# DSE – Dermatan-sulfate epimerase, Homo sapiens [Q9UL01]

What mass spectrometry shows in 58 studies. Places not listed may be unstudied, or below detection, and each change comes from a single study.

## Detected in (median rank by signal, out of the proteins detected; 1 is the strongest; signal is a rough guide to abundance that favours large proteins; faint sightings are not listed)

- placenta barrier model | no. 1800 of 7000 (1 study)
- fibroblasts (Homo sapiens with Murine respirovirus) | no. 2600 of 7300 (1 study)
- N/TERT-1 keratinocytes | no. 2500 of 6900 (1 study)
- fibroblasts | no. 3000 of 7500 (2 studies, 2500 to 3500)
- iPSC-derived macrophages | no. 3500 of 9100 (1 study)
- urothelial cells | no. 3300 of 7500 (1 study)
- proximal tubular epithelial cells | no. 3200 of 6400 (1 study)
- urothelial cells (Homo sapiens with BK polyomavirus) | no. 3500 of 7500 (1 study)
- skin fibroblasts | no. 3500 of 7300 (2 studies, 2800 to 4200)
- TIG-3 cells | no. 3300 of 6700 (1 study)
- granulosa cells | no. 3000 of 5200 (2 studies, 2600 to 3300)
- articular chondrocytes | no. 3500 of 7200 (1 study)
- IMR-90 cells | no. 3600 of 7500 (1 study)
- cholangiocytes | no. 3700 of 7500 (1 study)
- SCaBER cells | no. 3400 of 5400 (1 study)
- bone marrow mesenchymal stromal cells | no. 3600 of 5800 (1 study)
- osteoblasts | no. 4000 of 7100 (1 study)
- synovial fibroblasts | no. 3700 of 6000 (1 study)
- mesangial cells | no. 4000 of 6800 (1 study)
- hepatic stellate cells | no. 3900 of 6400 (1 study)
- foreskin fibroblasts | no. 4900 of 9000 (1 study)
- head and neck squamous cell carcinoma tumor | no. 5100 of 9200 (1 study)
- renal proximal tubular epithelial cells | no. 4700 of 7500 (1 study)
- renal proximal tubular epithelial cells (Homo sapiens with BK polyomavirus) | no. 4800 of 7500 (1 study)
- HEK293 cells | no. 4800 of 7500 (1 study)
- bone marrow mesenchymal stem cells | no. 4700 of 7100 (1 study)
- mesenchymal stem cells | no. 4700 of 6900 (2 studies, 4300 to 5100)
- induced pluripotent stem cells | no. 5100 of 8000 (3 studies, 730 to 5900)
- T-REx-293 cells | no. 5500 of 8900 (1 study)
- SUM159PT cells | no. 5000 of 7200 (1 study)
- kidney tubular epithelial cells | no. 5700 of 9200 (1 study)
- embryoid bodies | no. 5800 of 9500 (1 study)
- HaCaT cells | no. 5400 of 8400 (1 study)
- SU.86.86 cells | no. 5300 of 7900 (1 study)
- SH-SY5Y cells | no. 5600 of 8400 (1 study)
- embryonic stem cells | no. 5800 of 9000 (1 study)
- Huh7 cells | no. 6900 of 11000 (1 study)
- 1321N1 cells | no. 7500 of 11000 (1 study)

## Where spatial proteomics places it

- Golgi apparatus | MRC-5 cells, fibroblasts
- Golgi apparatus, including endosome and lysosome | MCF7 cells, U251 cells
- golgi apparatus | HEK293 cells, SGBS adipocytes

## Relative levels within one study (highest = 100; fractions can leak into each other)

- HCC1937 cells 100, HCC1569 cells 62, HCC70 cells 48, BT-549 cells 47, down to SK-BR-3 cells 22
- SUM149PT cells 100, HCC1143 cells 58, HCC38 cells 49, BT-20 cells 48, down to T47D cells 12
- CCRF-SB cells 100, COG-LL-356h cells 84, Kasumi-10 cells 50, SEM cells 43, down to TALL-104 cells 8

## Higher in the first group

- human 1BR3-hTERT immortalized fibroblasts | 6 Gy irradiation (48 h) vs untreated, in PBRM1 knockout cells | 1.4× (n=2)
- human HEK293T cells | chronic heat stress 39 °C for 4 days vs 37 °C, Hsp90β knockout | 1.5× (n=3)
- human induced pluripotent stem cells differentiated into keratinocytes in culture | day 17 of differentiation vs day 0 | 1.9× (n=5)
- human JMSU1 bladder cancer cells | erdafitinib-resistant vs parental | 1.8× (n=3)
- human LX-2 hepatic stellate cell line lysates | TGF-β1 vs untreated | 1.8× (n=6)
- human PaTu-8902 pancreatic cancer cells | 500 nM brequinar (7 days) vs DMSO | 1.6× (n=3)
- human PaTu-8902 pancreatic cancer cells | 5 uM brequinar (7 days) vs DMSO | 1.6× (n=3)
- human RPE1 cells arrested in G1 with palbociclib | palbociclib 6 days vs 2 days | 1.6× (n=3)
- human RPE1 cells arrested in G1 with palbociclib | palbociclib alone (enlarged) vs palbociclib plus Torin1 for 6 days | 1.6× (n=3)

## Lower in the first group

- embryoid bodies differentiated from human hi12 iPSCs vs human hi12 induced pluripotent stem cells | embryoid bodies vs iPSCs | 1.6× (n=3)
- induced hepatocytes differentiated from human iPSCs in culture vs human induced pluripotent stem cells | induced hepatocytes vs iPSCs, both control | 1.9× (n=5)
- human hiPSC-derived Ngn2-induced neurons vs human hiPSCs | Ngn2-induced neurons (18 days) vs hiPSCs | 12× (n=2)
- H9 human embryonic stem cells differentiating into induced neurons by NGN2 induction | day 1 vs day 0 of neuronal differentiation | 1.3× (n=2)
- H9 human embryonic stem cells differentiating into induced neurons by NGN2 induction | day 2 vs day 0 of neuronal differentiation | 1.6× (n=2)
- H9 human embryonic stem cells differentiating into induced neurons by NGN2 induction | day 4 vs day 0 of neuronal differentiation | 2.6× (n=2)
- H9 human embryonic stem cells differentiating into induced neurons by NGN2 induction | day 6 vs day 0 of neuronal differentiation | 3.8× (n=2); this study has 3 more such comparisons
- human iPSC-derived cells carrying doxycycline-inducible NGN2, cultured feeder-free | day 7 of neuronal induction vs undifferentiated iPSCs | quantified only in iPSC (n=3)
- human iPSC-derived cells carrying doxycycline-inducible NGN2, cultured feeder-free | day 14 of neuronal induction vs undifferentiated iPSCs | quantified only in iPSC (n=3)
- human KOLF2.1J iPSCs differentiated into neurons in culture | day 3 of neuronal differentiation vs undifferentiated iPSCs | 6.1× (n=5)
- human Ff-I01 iPSCs differentiated into hepatocyte-like cells in 2D culture | day 11 of differentiation vs day 0 iPSCs | 2.2× (n=3)
- human Ff-I01 iPSCs differentiated into hepatocyte-like cells in 2D culture | day 13 of differentiation vs day 0 iPSCs | 2.4× (n=3)
- in vitro differentiated human SGBS adipocytes | rosiglitazone vs DMSO (4 days) | 2.1× (n=4)
- in vitro differentiated human SGBS adipocytes | 10 µM TBBPA vs DMSO (4 days) | 1.8× (n=4)
- in vitro differentiated human SGBS adipocytes | 10 µM TBBPS vs DMSO (4 days) | 1.8× (n=4)
- in vitro differentiated human SGBS adipocytes | 10 µM TCBPS vs DMSO (4 days) | 1.6× (n=4); this study has 5 more such comparisons
- human SH-SY5Y neuroblastoma cells | differentiation for 10 days vs undifferentiated, wild type | 1.5× (n=3)
- human SUM159 breast cancer cells | MZ1-resistant vs parental | 1.7× (n=4)

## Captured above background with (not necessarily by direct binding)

- anti-FLAG pull-downs from human Flp-In T-REx HEK293 cells inducibly expressing V5-FLAG-tagged GCase or empty vector | wild-type GCase pull-down vs empty vector control | 6.5× (n=2)
- anti-FLAG pull-downs from human Flp-In T-REx HEK293 cells inducibly expressing V5-FLAG-tagged GCase or empty vector | E326K GCase pull-down vs empty vector control | 6.4× (n=2)
- anti-FLAG pull-downs from human Flp-In T-REx HEK293 cells inducibly expressing V5-FLAG-tagged GCase or empty vector | L444P GCase pull-down vs empty vector control | 6.6× (n=2)

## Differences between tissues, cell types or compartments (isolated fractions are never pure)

- Homo sapiens A549 cells | late vs early endosomes, infected without amphotericin B | 3.3× lower (n=3)
- Homo sapiens | foreskin fibroblasts vs H9 embryonic stem cells | 1.6× higher (n=3)

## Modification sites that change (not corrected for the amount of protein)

- S797 phosphorylation (Q9UL01): human RPE-1 retinal pigment epithelial cells | DYRK1A(WT)-SFB overexpression vs parental | 1.7× higher (n=4)